DERA (deoxyribose-phosphate aldolase) in Felis catus

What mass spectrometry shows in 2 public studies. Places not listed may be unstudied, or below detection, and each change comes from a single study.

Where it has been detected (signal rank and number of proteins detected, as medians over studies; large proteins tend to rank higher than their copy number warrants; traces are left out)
blood serum [#840 of 1600 (1 study)]
renal medulla [#1200 of 2400 (1 study)]
renal cortex [#1300 of 2600 (1 study)]